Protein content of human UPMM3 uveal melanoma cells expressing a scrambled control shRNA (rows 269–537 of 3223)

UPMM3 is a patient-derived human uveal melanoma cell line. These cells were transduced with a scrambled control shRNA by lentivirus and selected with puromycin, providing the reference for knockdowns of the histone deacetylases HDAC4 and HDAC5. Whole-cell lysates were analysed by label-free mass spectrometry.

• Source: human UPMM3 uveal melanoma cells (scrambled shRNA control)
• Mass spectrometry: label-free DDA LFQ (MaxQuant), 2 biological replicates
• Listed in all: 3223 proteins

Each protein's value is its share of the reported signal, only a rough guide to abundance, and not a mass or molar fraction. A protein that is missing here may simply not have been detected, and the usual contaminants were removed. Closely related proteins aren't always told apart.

| gene | description | abundance (%) |
| --- | --- | --- |
| ST13/ST13P5/ST13P4 | Hsc70-interacting protein | 0.059 |
| EIF2S3/EIF2S3B | Eukaryotic translation initiation factor 2 subunit 3 | 0.059 |
| PSMD1 | 26S proteasome non-ATPase regulatory subunit 1 | 0.059 |
| MATR3 | Matrin-3 | 0.059 |
| IMPDH2 | Inosine-5'-monophosphate dehydrogenase 2 | 0.058 |
| PFKL | ATP-dependent 6-phosphofructokinase, liver type | 0.058 |
| P2RX7 | P2X purinoceptor 7 | 0.058 |
| RPL7 | Large ribosomal subunit protein uL30 | 0.057 |
| RPL3 | Large ribosomal subunit protein uL3 | 0.057 |
| TUBB2A | Tubulin beta-2A chain | 0.057 |
| ILF2 | Interleukin enhancer-binding factor 2 | 0.057 |
| LAP3 | Cytosol aminopeptidase | 0.057 |
| DNAJC13 | DnaJ homolog subfamily C member 13 | 0.056 |
| CTSD | Cathepsin D | 0.056 |
| ISYNA1 | Inositol-3-phosphate synthase 1 | 0.056 |
| RPS5 | Small ribosomal subunit protein uS7 | 0.056 |
| SORD | Sorbitol dehydrogenase | 0.055 |
| NOMO2/NOMO3 | BOS complex subunit NOMO2 | 0.055 |
| CNDP2 | Cytosolic non-specific dipeptidase | 0.054 |
| ABCF1 | ATP-binding cassette sub-family F member 1 | 0.054 |
| SMS | Spermine synthase | 0.054 |
| RPL12 | Large ribosomal subunit protein uL11 | 0.054 |
| PGM1 | Phosphoglucomutase-1 | 0.054 |
| ATP1B3 | Sodium/potassium-transporting ATPase subunit beta-3 | 0.053 |
| ERP29 | Endoplasmic reticulum resident protein 29 | 0.053 |
| GFPT1 | Glutamine--fructose-6-phosphate aminotransferase [isomerizing] 1 | 0.053 |
| AP2B1 | AP-2 complex subunit beta | 0.053 |
| PFN1 | Profilin-1 | 0.053 |
| XPO1 | Exportin-1 | 0.053 |
| LMNB1 | Lamin-B1 | 0.053 |
| UGP2 | UTP--glucose-1-phosphate uridylyltransferase | 0.052 |
| CLIC1 | Chloride intracellular channel protein 1 | 0.052 |
| PFKP | ATP-dependent 6-phosphofructokinase, platelet type | 0.052 |
| DDX1 | ATP-dependent RNA helicase DDX1 | 0.051 |
| YWHAE | 14-3-3 protein epsilon | 0.051 |
| CLIC4 | Chloride intracellular channel protein 4 | 0.051 |
| PFKM | ATP-dependent 6-phosphofructokinase, muscle type | 0.051 |
| HNRNPC | Heterogeneous nuclear ribonucleoproteins C1/C2 | 0.051 |
| RPS2 | Small ribosomal subunit protein uS5 | 0.051 |
| CAPZA1 | F-actin-capping protein subunit alpha-1 | 0.051 |
| AK2 | Adenylate kinase 2, mitochondrial | 0.051 |
| CAPZB | F-actin-capping protein subunit beta | 0.05 |
| MYH14 | Myosin-14 | 0.05 |
| OPA1 | Dynamin-like GTPase OPA1, mitochondrial | 0.05 |
| CCT5 | T-complex protein 1 subunit epsilon | 0.05 |
| SOD1 | Superoxide dismutase [Cu-Zn] | 0.05 |
| ATP5PO | ATP synthase peripheral stalk subunit OSCP, mitochondrial | 0.049 |
| P4HA1 | Prolyl 4-hydroxylase subunit alpha-1 | 0.049 |
| RPL13 | Large ribosomal subunit protein eL13 | 0.049 |
| CTNNB1 | Catenin beta-1 | 0.049 |
| ATP1B1 | Sodium/potassium-transporting ATPase subunit beta-1 | 0.049 |
| DDOST | Dolichyl-diphosphooligosaccharide--protein glycosyltransferase 48 kDa subunit | 0.049 |
| DCTN1 | Dynactin subunit 1 | 0.049 |
| PDCD6IP | Programmed cell death 6-interacting protein | 0.049 |
| RUVBL1 | RuvB-like 1 | 0.048 |
| H1-4 | Histone H1.4 | 0.048 |
| GNB1 | Guanine nucleotide-binding protein G(I)/G(S)/G(T) subunit beta-1 | 0.048 |
| SUCLG2 | Succinate--CoA ligase [GDP-forming] subunit beta, mitochondrial | 0.048 |
| CPNE3 | Copine-3 | 0.048 |
| TALDO1 | Transaldolase | 0.048 |
| OAT | Ornithine aminotransferase, mitochondrial | 0.048 |
| PLIN3 | Perilipin-3 | 0.047 |
| ANXA4 | Annexin A4 | 0.047 |
| HSPA6/HSPA7 | Heat shock 70 kDa protein 6 | 0.047 |
| YWHAQ | 14-3-3 protein theta | 0.047 |
| ETFA | Electron transfer flavoprotein subunit alpha, mitochondrial | 0.047 |
| LRRC59 | Leucine-rich repeat-containing protein 59 | 0.047 |
| RNPEP | Aminopeptidase B | 0.047 |
| PGD | 6-phosphogluconate dehydrogenase, decarboxylating | 0.047 |
| EFTUD2 | 116 kDa U5 small nuclear ribonucleoprotein component | 0.046 |
| XRN2 | 5'-3' exoribonuclease 2 | 0.046 |
| EIF5B | Eukaryotic translation initiation factor 5B | 0.045 |
| ANP32B | Acidic leucine-rich nuclear phosphoprotein 32 family member B | 0.045 |
| MACROH2A1 | Core histone macro-H2A.1 | 0.044 |
| ESYT1 | Extended synaptotagmin-1 | 0.044 |
| FUBP1 | Far upstream element-binding protein 1 | 0.044 |
| SF3B3 | Splicing factor 3B subunit 3 | 0.044 |
| CYFIP1 | Cytoplasmic FMR1-interacting protein 1 | 0.044 |
| RUVBL2 | RuvB-like 2 | 0.044 |
| RPS7 | Small ribosomal subunit protein eS7 | 0.044 |
| HSD17B4 | Peroxisomal multifunctional enzyme type 2 | 0.044 |
| DOCK7 | Dedicator of cytokinesis protein 7 | 0.044 |
| GNS | N-acetylglucosamine-6-sulfatase | 0.044 |
| CYB5R3 | NADH-cytochrome b5 reductase 3 | 0.043 |
| ATP6V1B2 | V-type proton ATPase subunit B, brain isoform | 0.043 |
| YWHAG | 14-3-3 protein gamma | 0.043 |
| NLN | Neurolysin, mitochondrial | 0.043 |
| FARSB | Phenylalanine--tRNA ligase beta subunit | 0.043 |
| GSPT1 | Eukaryotic peptide chain release factor GTP-binding subunit ERF3A | 0.043 |
| PALLD | Palladin | 0.043 |
| MYO18A | Unconventional myosin-XVIIIa | 0.042 |
| LETM1 | Mitochondrial proton/calcium exchanger protein | 0.042 |
| GMPS | GMP synthase [glutamine-hydrolyzing] | 0.042 |
| VPS35 | Vacuolar protein sorting-associated protein 35 | 0.042 |
| TYRP1 | 5,6-dihydroxyindole-2-carboxylic acid oxidase | 0.042 |
| PLS3 | Plastin-3 | 0.042 |
| EIF3C/EIF3CL | Eukaryotic translation initiation factor 3 subunit C | 0.042 |
| SEPTIN11 | Septin-11 | 0.042 |
| HNRNPH1 | Heterogeneous nuclear ribonucleoprotein H | 0.041 |
| IPO7 | Importin-7 | 0.041 |
| SLC25A6 | ADP/ATP translocase 3 | 0.041 |
| SUPT16H | FACT complex subunit SPT16 | 0.041 |
| MYO1C | Unconventional myosin-Ic | 0.04 |
| ACAD9 | Complex I assembly factor ACAD9, mitochondrial | 0.04 |
| LMAN1 | Protein ERGIC-53 | 0.04 |
| HNRNPR | Heterogeneous nuclear ribonucleoprotein R | 0.04 |
| ATP5F1C | ATP synthase F(1) complex subunit gamma, mitochondrial | 0.04 |
| PRDX2 | Peroxiredoxin-2 | 0.04 |
| UPF1 | Regulator of nonsense transcripts 1 | 0.04 |
| PLOD1 | Procollagen-lysine,2-oxoglutarate 5-dioxygenase 1 | 0.04 |
| ME2 | NAD-dependent malic enzyme, mitochondrial | 0.04 |
| PAK2 | Serine/threonine-protein kinase PAK 2 | 0.039 |
| EIF3B | Eukaryotic translation initiation factor 3 subunit B | 0.039 |
| ALDH9A1 | 4-trimethylaminobutyraldehyde dehydrogenase | 0.039 |
| DLST | Dihydrolipoyllysine-residue succinyltransferase component of 2-oxoglutarate dehydrogenase complex, mitochondrial | 0.039 |
| FDXR | NADPH:adrenodoxin oxidoreductase, mitochondrial | 0.039 |
| AKR1A1 | Aldo-keto reductase family 1 member A1 | 0.039 |
| APEX1 | DNA repair nuclease/redox regulator APEX1 | 0.039 |
| LRP1 | Prolow-density lipoprotein receptor-related protein 1 | 0.039 |
| HSD17B10 | 3-hydroxyacyl-CoA dehydrogenase type-2 | 0.039 |
| ACADVL | Very long-chain specific acyl-CoA dehydrogenase, mitochondrial | 0.039 |
| PLOD3 | Multifunctional procollagen lysine hydroxylase and glycosyltransferase LH3 | 0.038 |
| ATP5PB | ATP synthase peripheral stalk subunit b, mitochondrial | 0.038 |
| PRPF8 | Pre-mRNA-processing-splicing factor 8 | 0.038 |
| ENO2 | Gamma-enolase | 0.038 |
| GSTO1 | Glutathione S-transferase omega-1 | 0.038 |
| ARHGDIA | Rho GDP-dissociation inhibitor 1 | 0.038 |
| GRHPR | Glyoxylate reductase/hydroxypyruvate reductase | 0.038 |
| SET | Protein SET | 0.038 |
| PSMD11 | 26S proteasome non-ATPase regulatory subunit 11 | 0.037 |
| PSMC4 | 26S proteasome regulatory subunit 6B | 0.037 |
| MTDH | Protein LYRIC | 0.037 |
| ANXA11 | Annexin A11 | 0.037 |
| CTNND1 | Catenin delta-1 | 0.037 |
| YWHAB | 14-3-3 protein beta/alpha | 0.037 |
| PCBP2 | Poly(rC)-binding protein 2 | 0.037 |
| EML2 | Echinoderm microtubule-associated protein-like 2 | 0.037 |
| CHD4 | Chromodomain-helicase-DNA-binding protein 4 | 0.037 |
| RNH1 | Ribonuclease inhibitor | 0.037 |
| PSMD3 | 26S proteasome non-ATPase regulatory subunit 3 | 0.036 |
| MOGS | Mannosyl-oligosaccharide glucosidase | 0.036 |
| GSTP1 | Glutathione S-transferase P | 0.036 |
| ITGB1 | Integrin beta-1 | 0.036 |
| RTCB | RNA-splicing ligase RtcB homolog | 0.036 |
| PPA1 | Inorganic pyrophosphatase | 0.036 |
| ECPAS | Proteasome adapter and scaffold protein ECM29 | 0.036 |
| LRRFIP1 | Leucine-rich repeat flightless-interacting protein 1 | 0.036 |
| NANS | N-acetylneuraminate-9-phosphate synthase | 0.036 |
| PSMA1 | Proteasome subunit alpha type-1 | 0.035 |
| AP2A1 | AP-2 complex subunit alpha-1 | 0.035 |
| GLO1 | Lactoylglutathione lyase | 0.035 |
| PSMC5 | 26S proteasome regulatory subunit 8 | 0.035 |
| RPL18 | Large ribosomal subunit protein eL18 | 0.035 |
| TOMM70 | Mitochondrial import receptor subunit TOM70 | 0.035 |
| ECH1 | Delta(3,5)-Delta(2,4)-dienoyl-CoA isomerase, mitochondrial | 0.035 |
| SF3B1 | Splicing factor 3B subunit 1 | 0.035 |
| ENO3 | Beta-enolase | 0.035 |
| PRDX6 | Peroxiredoxin-6 | 0.035 |
| TNPO1 | Transportin-1 | 0.035 |
| PRPF19 | Pre-mRNA-processing factor 19 | 0.035 |
| MTCH2 | Mitochondrial carrier homolog 2 | 0.035 |
| RAB7A | Ras-related protein Rab-7a | 0.035 |
| RDX | Radixin | 0.034 |
| RPS18 | Small ribosomal subunit protein uS13 | 0.034 |
| DHX15 | ATP-dependent RNA helicase DHX15 | 0.034 |
| DNM2 | Dynamin-2 | 0.034 |
| TUBB4A | Tubulin beta-4A chain | 0.034 |
| MTHFD1L | Monofunctional C1-tetrahydrofolate synthase, mitochondrial | 0.034 |
| RPS8 | Small ribosomal subunit protein eS8 | 0.034 |
| GPD2 | Glycerol-3-phosphate dehydrogenase, mitochondrial | 0.034 |
| DNM1L | Dynamin-1-like protein | 0.033 |
| SEC31A | Protein transport protein Sec31A | 0.033 |
| ANK2 | Ankyrin 2 | 0.033 |
| MMUT | Methylmalonyl-CoA mutase, mitochondrial | 0.033 |
| SWAP70 | Switch-associated protein 70 | 0.033 |
| USP7 | Ubiquitin carboxyl-terminal hydrolase 7 | 0.033 |
| BSG | Basigin | 0.033 |
| CYC1 | Cytochrome c1, heme protein, mitochondrial | 0.033 |
| RAB2A | Ras-related protein Rab-2A | 0.033 |
| DLAT | Dihydrolipoyllysine-residue acetyltransferase component of pyruvate dehydrogenase complex, mitochondrial | 0.032 |
| FLII | Protein flightless-1 homolog | 0.032 |
| PRDX5 | Peroxiredoxin-5, mitochondrial | 0.032 |
| GGH | Gamma-glutamyl hydrolase | 0.032 |
| DPP3 | Dipeptidyl peptidase 3 | 0.032 |
| PMPCA | Mitochondrial-processing peptidase subunit alpha | 0.032 |
| TFRC | Transferrin receptor protein 1 | 0.032 |
| PDHA1 | Pyruvate dehydrogenase E1 component subunit alpha, somatic form, mitochondrial | 0.032 |
| ACTR1A | Alpha-centractin | 0.032 |
| MCM7 | DNA replication licensing factor MCM7 | 0.032 |
| PPP1CA | Serine/threonine-protein phosphatase PP1-alpha catalytic subunit | 0.031 |
| IPO4 | Importin-4 | 0.031 |
| FABP5 | Fatty acid-binding protein 5 | 0.031 |
| RPL11 | Large ribosomal subunit protein uL5 | 0.031 |
| PSMC2 | 26S proteasome regulatory subunit 7 | 0.031 |
| NCKAP1 | Nck-associated protein 1 | 0.031 |
| TXNRD1 | Thioredoxin reductase 1, cytoplasmic | 0.031 |
| PSMC6 | 26S proteasome regulatory subunit 10B | 0.031 |
| SF3B2 | Splicing factor 3B subunit 2 | 0.031 |
| NSF | Vesicle-fusing ATPase | 0.031 |
| PSMC1 | 26S proteasome regulatory subunit 4 | 0.031 |
| APEH | Acylamino-acid-releasing enzyme | 0.031 |
| HNRNPUL1 | Heterogeneous nuclear ribonucleoprotein U-like protein 1 | 0.031 |
| CACYBP | Calcyclin-binding protein | 0.031 |
| PDXDC1 | Pyridoxal-dependent decarboxylase domain-containing protein 1 | 0.031 |
| RPL9 | Large ribosomal subunit protein uL6 | 0.031 |
| CLIP1 | CAP-Gly domain-containing linker protein 1 | 0.031 |
| MCM4 | DNA replication licensing factor MCM4 | 0.031 |
| RPS16 | Small ribosomal subunit protein uS9 | 0.031 |
| ARCN1 | Coatomer subunit delta | 0.031 |
| MCCC2 | Methylcrotonoyl-CoA carboxylase beta chain, mitochondrial | 0.031 |
| OXCT1 | Succinyl-CoA:3-ketoacid coenzyme A transferase 1, mitochondrial | 0.03 |
| RPS14 | Small ribosomal subunit protein uS11 | 0.03 |
| RPS12 | Small ribosomal subunit protein eS12 | 0.03 |
| MCM3 | DNA replication licensing factor MCM3 | 0.03 |
| SARS1 | Serine--tRNA ligase, cytoplasmic | 0.03 |
| RAD50 | DNA repair protein RAD50 | 0.03 |
| HINT1 | Adenosine 5'-monophosphoramidase HINT1 | 0.03 |
| GSS | Glutathione synthetase | 0.03 |
| YBX1 | Y-box-binding protein 1 | 0.03 |
| A0A1W2PNV4 | Actin-related protein 2/3 complex subunit 1A | 0.03 |
| FAM114A1 | Protein NOXP20 | 0.03 |
| RPS20 | Small ribosomal subunit protein uS10 | 0.03 |
| PFAS | Phosphoribosylformylglycinamidine synthase | 0.03 |
| RPS11 | Small ribosomal subunit protein uS17 | 0.029 |
| EIF3L | Eukaryotic translation initiation factor 3 subunit L | 0.029 |
| PSMC3 | 26S proteasome regulatory subunit 6A | 0.029 |
| ILVBL | 2-hydroxyacyl-CoA lyase 2 | 0.029 |
| PPA2 | Inorganic pyrophosphatase 2, mitochondrial | 0.029 |
| ALDH4A1 | Delta-1-pyrroline-5-carboxylate dehydrogenase, mitochondrial | 0.029 |
| ACADM | Medium-chain specific acyl-CoA dehydrogenase, mitochondrial | 0.029 |
| RPS19 | Small ribosomal subunit protein eS19 | 0.029 |
| SSRP1 | FACT complex subunit SSRP1 | 0.029 |
| PNPT1 | Polyribonucleotide nucleotidyltransferase 1, mitochondrial | 0.029 |
| HNRNPF | Heterogeneous nuclear ribonucleoprotein F | 0.029 |
| GSN | Gelsolin | 0.028 |
| ECHS1 | Enoyl-CoA hydratase, mitochondrial | 0.028 |
| ECI1 | Enoyl-CoA delta isomerase 1, mitochondrial | 0.028 |
| CALU | Calumenin | 0.028 |
| OLA1 | Obg-like ATPase 1 | 0.028 |
| HSPA4L | Heat shock 70 kDa protein 4L | 0.028 |
| PRKAR1A | cAMP-dependent protein kinase type I-alpha regulatory subunit | 0.028 |
| DECR1 | 2,4-dienoyl-CoA reductase [(3E)-enoyl-CoA-producing], mitochondrial | 0.028 |
| TTLL12 | Tubulin--tyrosine ligase-like protein 12 | 0.028 |
| LMNB2 | Lamin-B2 | 0.028 |
| ARPC2 | Actin-related protein 2/3 complex subunit 2 | 0.028 |
| ACTR2 | Actin-related protein 2 | 0.028 |
| NAA15 | N-alpha-acetyltransferase 15, NatA auxiliary subunit | 0.028 |
| HADH | Hydroxyacyl-coenzyme A dehydrogenase, mitochondrial | 0.028 |
| PIR | Pirin | 0.028 |
| USP14 | Ubiquitin carboxyl-terminal hydrolase 14 | 0.028 |
| CDK2 | Cyclin-dependent kinase 2 | 0.028 |
| XPO5 | Exportin-5 | 0.028 |
| PSAT1 | Phosphoserine aminotransferase | 0.028 |
| SEC23A | Protein transport protein Sec23A | 0.027 |
| RCC2 | Protein RCC2 | 0.027 |
| CAPN2 | Calpain-2 catalytic subunit | 0.027 |
| GOT1 | Aspartate aminotransferase, cytoplasmic | 0.027 |
| STT3B | Dolichyl-diphosphooligosaccharide--protein glycosyltransferase subunit STT3B | 0.027 |
| SAE1 | SUMO-activating enzyme subunit 1 | 0.027 |
| PITRM1 | Presequence protease, mitochondrial | 0.027 |
| MACF1 | Microtubule actin crosslinking factor 1 | 0.027 |
| CDC37 | Hsp90 co-chaperone Cdc37 | 0.026 |
| MAP2K2 | Dual specificity mitogen-activated protein kinase kinase 2 | 0.026 |
| ATP2B4 | Plasma membrane calcium-transporting ATPase 4 | 0.026 |
| ACOT7 | Cytosolic acyl coenzyme A thioester hydrolase | 0.026 |
| ICAM1 | Intercellular adhesion molecule 1 | 0.026 |
| ETFB | Electron transfer flavoprotein subunit beta | 0.026 |
| NOP56 | Nucleolar protein 56 | 0.026 |
| PMPCB | Mitochondrial-processing peptidase subunit beta | 0.026 |